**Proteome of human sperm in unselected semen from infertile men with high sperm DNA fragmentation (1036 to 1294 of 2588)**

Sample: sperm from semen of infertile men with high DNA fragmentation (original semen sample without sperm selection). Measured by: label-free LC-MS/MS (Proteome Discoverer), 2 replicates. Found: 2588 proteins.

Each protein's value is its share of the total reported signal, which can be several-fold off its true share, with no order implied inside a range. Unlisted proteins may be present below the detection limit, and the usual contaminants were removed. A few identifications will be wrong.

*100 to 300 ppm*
AGL (Glycogen debranching enzyme) [P35573]; ARF4 (ADP-ribosylation factor 4) [P18085]; CAPNS1 (Calpain small subunit 1) [P04632]; CD9 (CD9 antigen) [A0A7I2V3T0]; CIMAP1B (Ciliary microtubule associated protein 1B) [A8MYP8]; COX6C (Cytochrome c oxidase subunit 6C) [P09669]; COX7C (Cytochrome c oxidase subunit 7C, mitochondrial) [P15954]; CREBBP (CREB-binding protein) [Q92793]; CTSD (Cathepsin D) [C9JH19]; DIABLO (Diablo IAP-binding mitochondrial protein) [Q9NR28]; DNAJA1 (DnaJ homolog subfamily A member 1) [P31689].
DTYMK (Thymidylate kinase) [P23919]; ECI2 (Enoyl-CoA delta isomerase 2) [A0A0C4DGA2]; EIF3L (Eukaryotic translation initiation factor 3 subunit L) [Q9Y262]; FAM13C (Protein FAM13C) [Q8NE31]; HAGH (Hydroxyacylglutathione hydrolase, mitochondrial) [Q16775]; LYPLA1 (Palmitoyl-protein hydrolase) [E5RGR0]; NDUFV1 (NADH dehydrogenase [ubiquinone] flavoprotein 1, mitochondrial) [G3V0I5]; PDHA1 (Pyruvate dehydrogenase E1 component subunit alpha, somatic form, mitochondrial) [P08559]; PTPN23 (Tyrosine-protein phosphatase non-receptor type 23) [Q9H3S7]; RAB4B (Ras-related protein Rab-4B) [P61018]; RCN2 (Reticulocalbin-2) [Q14257].
RNF20 (E3 ubiquitin-protein ligase BRE1A) [Q5VTR2]; SEMA3F (Semaphorin-3F) [C9JPG5]; SPATA31E1 (Spermatogenesis-associated protein 31E1) [Q6ZUB1]; TARS3 (Threonine--tRNA ligase) [B7ZLP8]; TEKTL1 (Tektin-like protein 1) [Q8IYK2]; THOP1 (Thimet oligopeptidase) [P52888]; TP53TG5 (TP53-target gene 5 protein) [Q9Y2B4]; UQCRFS1P1 (Putative cytochrome b-c1 complex subunit Rieske-like protein 1) [P0C7P4]; WARS1 (Tryptophan--tRNA ligase, cytoplasmic) [P23381].

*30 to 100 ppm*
AAAS (Aladin) [Q9NRG9]; AAK1 (AP2-associated protein kinase 1) [Q2M2I8]; ABHD16A (Phosphatidylserine lipase ABHD16A) [A0A0G2JJD3]; ACP1 (Low molecular weight phosphotyrosine protein phosphatase) [P24666]; ACTR3 (Actin-related protein 3) [P61158]; ADAM29 (Disintegrin and metalloproteinase domain-containing protein 29) [Q9UKF5]; ADGRG2 (Adhesion G-protein coupled receptor G2) [Q8IZP9]; ADPRS (ADP-ribosylhydrolase ARH3) [Q9NX46]; AGR2 (Anterior gradient protein 2 homolog) [O95994]; AIMP1 (Aminoacyl tRNA synthase complex-interacting multifunctional protein 1) [Q12904]; ALDH1A3 (Retinaldehyde dehydrogenase 3) [P47895]; ANKRD24 (Ankyrin repeat domain-containing protein 24) [Q8TF21]; APOE (Apolipoprotein E) [P02649]; APP (Amyloid-beta precursor protein) [P05067]; ARHGAP8 (Rho GTPase-activating protein 8) [F8WCV8]; ARHGEF16 (Rho guanine nucleotide exchange factor 16) [Q5VV41]; ATG9A (Autophagy-related protein 9A) [Q7Z3C6]; ATL3 (Atlastin-3) [Q6DD88]; ATP5F1D (ATP synthase F(1) complex subunit delta, mitochondrial) [P30049]; ATP6V1A (V-type proton ATPase catalytic subunit A) [P38606]; ATP6V1B1 (Vacuolar proton pump subunit B) [C9JL73]; BANF2 (Barrier-to-autointegration factor-like protein) [Q9H503]; C4B (Complement C4-B) [F5GXS0]; CAPG (Macrophage-capping protein) [P40121].
CCDC27 (Coiled-coil domain-containing protein 27) [Q2M243]; CCDC88A (Girdin) [A0A2R8Y7B1]; CCDC92B (Coiled-coil domain-containing 92B) [A0A8I5KY20]; CDK12 (Cyclin-dependent kinase 12) [Q9NYV4]; CENPE (Centromere-associated protein E) [Q02224]; CENPF (Centromere protein F) [P49454]; CEP135 (Centrosomal protein of 135 kDa) [Q66GS9]; CEP70 (Centrosomal protein of 70 kDa) [Q8NHQ1]; CFAP161 (Cilia- and flagella-associated protein 161) [Q6P656]; CFAP410 (Cilia- and flagella-associated protein 410) [O43822]; CFAP44 (Cilia- and flagella-associated protein 44) [Q96MT7]; CFAP57 (Cilia- and flagella-associated protein 57) [A0A087WVY5]; CHD2 (Chromodomain-helicase-DNA-binding protein 2) [O14647]; CKAP4 (Cytoskeleton-associated protein 4) [Q07065]; CMTM1 (CKLF-like MARVEL transmembrane domain-containing protein 1) [E9PIL3]; CNPY3 (Protein canopy homolog 3) [Q9BT09]; COL18A1 (Collagen alpha-1(XVIII) chain) [P39060]; COPG1 (Coatomer subunit gamma-1) [Q9Y678]; COPS4 (COP9 signalosome complex subunit 4) [D6RAX7]; CP (Ceruloplasmin) [E9PFZ2]; CSNK2B (Casein kinase II subunit beta) [P67870]; CT47A1 (Cancer/testis antigen 47A) [Q5JQC4]; CTSH (Pro-cathepsin H) [P09668]; CYB5D1 (Cytochrome b5 domain-containing protein 1) [Q6P9G0].
CYB5R3 (NADH-cytochrome b5 reductase 3) [P00387]; CYFIP1 (Cytoplasmic FMR1-interacting protein 1) [Q7L576]; DBI (Acyl-CoA-binding protein) [B8ZWD1]; DCDC2C (Doublecortin domain-containing protein 2C) [A8MYV0]; DDX17 (RNA helicase) [A0A5H1ZRQ2]; DDX3X (ATP-dependent RNA helicase DDX3X) [O00571]; DGUOK (Deoxyguanosine kinase, mitochondrial) [Q16854]; DHRS11 (Dehydrogenase/reductase SDR family member 11) [Q6UWP2]; DNAJB8 (DnaJ homolog subfamily B member 8) [Q8NHS0]; DNM2 (Dynamin-2) [P50570]; DNM3 (Dynamin-3) [H0YBC6]; DYNLRB2 (Dynein light chain roadblock-type 2) [Q8TF09]; ECPAS (Proteasome adapter and scaffold protein ECM29) [J3KN16]; EFEMP1 (EGF-containing fibulin-like extracellular matrix protein 1) [Q12805]; EIF6 (Eukaryotic translation initiation factor 6) [P56537]; ERG28 (Ergosterol biosynthetic protein 28 homolog) [Q9UKR5]; ESD (S-formylglutathione hydrolase) [P10768]; ESPN (Espin) [A0A1B0GUN9]; FAF2 (FAS-associated factor 2) [Q96CS3]; FAHD2A (Oxaloacetate tautomerase FAHD2A, mitochondrial) [Q96GK7]; FAM161A (Protein FAM161A) [H7C4C9]; FAM209A (Protein FAM209A) [Q5JX71]; FAM83G (Protein FAM83G) [A6ND36]; FANCI (Fanconi anemia group I protein) [Q9NVI1].
FLII (Protein flightless-1 homolog) [Q13045]; FMR1NB (FMR1 neighbor protein) [Q8N0W7]; FSTL1 (Follistatin-related protein 1) [Q12841]; FUCA1 (Tissue alpha-L-fucosidase) [P04066]; GFAP (Glial fibrillary acidic protein) [A0A1W2PR46]; GFUS (GDP-L-fucose synthase) [Q13630]; GLRX3 (Glutaredoxin-3) [O76003]; GNAI2 (Guanine nucleotide-binding protein G(i) subunit alpha-2) [P04899]; GNB2 (Guanine nucleotide-binding protein G(I)/G(S)/G(T) subunit beta-2) [P62879]; GP2 (Pancreatic secretory granule membrane major glycoprotein GP2) [P55259]; GSPT1 (Eukaryotic peptide chain release factor GTP-binding subunit ERF3A) [P15170]; GSR (Glutathione reductase, mitochondrial) [P00390]; GSTO2 (Glutathione S-transferase omega-2) [Q9H4Y5]; H2AC20 (Histone H2A type 2-C) [Q16777]; HIBADH (3-hydroxyisobutyrate dehydrogenase, mitochondrial) [P31937]; HINT1 (Adenosine 5'-monophosphoramidase HINT1) [P49773]; HINT3 (Adenosine 5'-monophosphoramidase HINT3) [Q9NQE9]; HIP1 (Huntingtin-interacting protein 1) [O00291]; HMGB4 (High mobility group protein B4) [Q8WW32]; HRG (Histidine-rich glycoprotein) [P04196]; HSD17B4 (Peroxisomal multifunctional enzyme type 2) [A0A804HK65]; HSD17B8 ((3R)-3-hydroxyacyl-CoA dehydrogenase) [Q92506]; HVCN1 (Voltage-gated hydrogen channel 1) [Q96D96]; IDE (Insulin-degrading enzyme) [A0A7I2V2P6].
ISOC2 (Isochorismatase domain-containing protein 2) [Q96AB3]; ISYNA1 (Inositol-3-phosphate synthase 1) [Q9NPH2]; IVD (Isovaleryl-CoA dehydrogenase, mitochondrial) [A0A0A0MT83]; IVL (Involucrin) [P07476]; KPNA6 (Importin subunit alpha-7) [O60684]; LACTB2 (Endoribonuclease LACTB2) [Q53H82]; LARGE1 (Xylosyl- and glucuronyltransferase LARGE1) [V9GY39]; LCAT (Phosphatidylcholine-sterol acyltransferase) [P04180]; LIPG (Endothelial lipase) [Q9Y5X9]; LOC122455342 (Uncharacterized protein) [A0A1W2PNU3]; LSS (Lanosterol synthase) [P48449]; LTA4H (Leukotriene A-4 hydrolase) [P09960]; LYZ (Lysozyme C) [P61626]; MACF1 (Microtubule-actin cross-linking factor 1, isoforms 1/2/3/5) [A0A7P0MQR8]; MAGEA4 (Melanoma-associated antigen 4) [P43358]; MIA3 (Transport and Golgi organization protein 1 homolog) [Q5JRA6]; MROH2B (Maestro heat-like repeat-containing protein family member 2B) [Q7Z745]; MSLN (Mesothelin) [Q13421]; MYO18B (Unconventional myosin-XVIIIb) [Q8IUG5]; NARS1 (Asparagine--tRNA ligase, cytoplasmic) [O43776]; NCSTN (Nicastrin) [Q92542]; NDUFA12 (NADH dehydrogenase [ubiquinone] 1 alpha subcomplex subunit 12) [Q9UI09]; NDUFA2 (NADH dehydrogenase [ubiquinone] 1 alpha subcomplex subunit 2) [O43678]; NEDD8-MDP1 (NEDD8-MDP1 readthrough) [E9PL57].
NEU1 (Sialidase-1) [Q99519]; NFS1 (Cysteine desulfurase) [Q9Y697]; NIF3L1 (NIF3-like protein 1) [E7EXA3]; NIT1 (Deaminated glutathione amidase) [Q86X76]; NLRX1 (NLR family member X1) [Q86UT6]; NPLOC4 (Nuclear protein localization protein 4 homolog) [Q8TAT6]; ODAD1 (Outer dynein arm-docking complex subunit 1) [A0A6I8PTZ2]; OTUB1 (Ubiquitinyl hydrolase 1) [F5GYJ8]; OTUB2 (Ubiquitin thioesterase OTUB2) [Q96DC9]; PABPC1 (Polyadenylate-binding protein) [H0YAR2]; PCBP2 (Poly(rC)-binding protein 2) [Q15366]; PCM1 (Pericentriolar material 1 protein) [A0A5H1ZRS1]; PEDS1-UBE2V1 (HCG2044781) [I3L0A0]; PFKL (ATP-dependent 6-phosphofructokinase, liver type) [P17858]; PFN2 (Profilin-2) [P35080]; PFN3 (Profilin-3) [P60673]; PGAM5 (Serine/threonine-protein phosphatase PGAM5, mitochondrial) [Q96HS1]; PIAS2 (E3 SUMO-protein ligase PIAS2) [O75928]; PIERCE2 (Piercer of microtubule wall 2 protein) [H3BRN8]; PITPNA (Phosphatidylinositol transfer protein alpha isoform) [Q00169]; PLEKHH3 (Pleckstrin homology domain-containing family H member 3) [X6R3U4]; PMPCB (Mitochondrial-processing peptidase subunit beta) [O75439]; PPA2 (Inorganic pyrophosphatase 2, mitochondrial) [Q9H2U2]; PREB (Guanine nucleotide-exchange factor SEC12) [Q9HCU5].
PRKRA (Interferon-inducible double-stranded RNA-dependent protein kinase activator A) [O75569]; PRSS54 (Inactive serine protease 54) [Q6PEW0]; PSMD8 (26S proteasome non-ATPase regulatory subunit 8) [P48556]; PSMG2 (Proteasome assembly chaperone 2) [K7ENR6]; PTPRF (Receptor-type tyrosine-protein phosphatase F) [A2A437]; PYGM (Glycogen phosphorylase, muscle form) [P11217]; QSOX1 (Sulfhydryl oxidase 1) [O00391]; RAB27B (Ras-related protein Rab-27B) [O00194]; RAB2B (Ras-related protein Rab-2B) [Q8WUD1]; RAB3B (Ras-related protein Rab-3B) [P20337]; RAB6A (Ras-related protein Rab-6A) [P20340]; RABAC1 (Prenylated Rab acceptor protein 1) [Q9UI14]; RALA (Ras-related protein Ral-A) [P11233]; RAP1B (Ras-related protein Rap-1b) [P61224]; RNASE1 (Ribonuclease pancreatic) [G3V357]; RNASE13 (Probable inactive ribonuclease-like protein 13) [Q5GAN3]; ROPN1L (Ropporin-1-like protein) [Q96C74]; RPL12 (Large ribosomal subunit protein uL11) [P30050]; RPL15 (Large ribosomal subunit protein eL15) [P61313]; RPL8 (60S ribosomal protein L8) [E9PKZ0]; RPS11 (Small ribosomal subunit protein uS17) [P62280]; RPS2 (Small ribosomal subunit protein uS5) [P15880]; RPS20 (Small ribosomal subunit protein uS10) [P60866]; RSPH1 (Radial spoke head 1 homolog) [Q8WYR4].
RSPH3 (Radial spoke head protein 3 homolog) [Q86UC2]; RYR1 (Ryanodine receptor 1) [P21817]; SACM1L (Phosphatidylinositol-3-phosphatase SAC1) [A0A5F9ZHN7]; SAR1B (Small COPII coat GTPase SAR1B) [Q9Y6B6]; SARS1 (Serine--tRNA ligase) [Q5T5C7]; SCAMP2 (Secretory carrier-associated membrane protein) [H3BUB6]; SDR39U1 (Epimerase family protein SDR39U1) [Q9NRG7]; SEC14L2 (SEC14-like protein 2) [O76054]; SELL (L-selectin) [P14151]; SERPINA3 (Alpha-1-antichymotrypsin) [P01011]; SH3BP1 (SH3 domain-binding protein 1) [Q9Y3L3]; SHTN1 (Shootin-1) [A0MZ66]; SLC25A10 (Mitochondrial dicarboxylate carrier) [Q9UBX3]; SLC25A11 (Mitochondrial 2-oxoglutarate/malate carrier protein) [Q02978]; SLC25A4 (ADP/ATP translocase 1) [P12235]; SLC25A5 (ADP/ATP translocase 2) [P05141]; SLC26A8 (Testis anion transporter 1) [Q96RN1]; SMPD1 (Sphingomyelin phosphodiesterase) [P17405]; SMURF1 (E3 ubiquitin-protein ligase SMURF1) [Q9HCE7]; SPATA19 (Spermatogenesis-associated protein 19, mitochondrial) [Q7Z5L4]; SPCS3 (Signal peptidase complex subunit 3) [P61009]; SPINK2 (Serine protease inhibitor Kazal-type 2) [D6RI10]; SPMIP7 (Protein SPMIP7) [A4D263]; SRSF1 (Serine/arginine-rich splicing factor 1) [J3KTL2].
STAT1 (Signal transducer and activator of transcription 1-alpha/beta) [P42224]; STAT3 (Signal transducer and activator of transcription 3) [P40763]; STEAP4 (Metalloreductase STEAP4) [Q687X5]; STK39 (STE20/SPS1-related proline-alanine-rich protein kinase) [Q9UEW8]; STMN1 (Stathmin) [P16949]; STX12 (Syntaxin-12) [Q86Y82]; STXBP2 (Syntaxin-binding protein 2) [Q15833]; STYXL1 (Serine/threonine/tyrosine-interacting-like protein 1) [Q9Y6J8]; SUGT1 (Protein SGT1 homolog) [Q9Y2Z0]; SYNGR4 (Synaptogyrin-4) [O95473]; TARS1 (Threonine--tRNA ligase 1, cytoplasmic) [P26639]; TBCB (Tubulin-folding cofactor B) [Q99426]; TCERG1 (Transcription elongation regulator 1) [A0A7P0T8N8]; TEX11 (Testis-expressed protein 11) [Q8IYF3]; TJAP1 (Tight junction-associated protein 1) [Q5JTD0]; TKT (Transketolase) [P29401]; TM9SF3 (Transmembrane 9 superfamily member 3) [Q9HD45]; TMCO1 (Calcium load-activated calcium channel) [Q9UM00]; TMED9 (Transmembrane emp24 domain-containing protein 9) [Q9BVK6]; TNC (Tenascin) [E9PC84]; TSPAN1 (Tetraspanin-1) [O60635]; TUBB4A (Tubulin beta-4A chain) [P04350]; TUBB8 (Tubulin beta-8 chain) [Q3ZCM7]; TXNDC17 (Thioredoxin domain-containing protein 17) [Q9BRA2].
TXNRD1 (Thioredoxin-disulfide reductase) [E9PIR7]; TXNRD3 (Thioredoxin-disulfide reductase) [H0YBI6]; UAP1 (UDP-N-acetylhexosamine pyrophosphorylase) [Q16222]; UBXN6 (UBX domain-containing protein 6) [Q9BZV1]; UCHL3 (Ubiquitin carboxyl-terminal hydrolase isozyme L3) [P15374]; UNC45A (Protein unc-45 homolog A) [A0A1W2PNX8]; VPS13C (Intermembrane lipid transfer protein VPS13C) [Q709C8]; VPS35 (Vacuolar protein sorting-associated protein 35) [Q96QK1]; WDR77 (Methylosome protein WDR77) [Q9BQA1]; XPO1 (Exportin-1) [A0A7I2V461]; XPOT (Exportin-T) [O43592]; ZDHHC19 (Palmitoyltransferase ZDHHC19) [Q8WVZ1].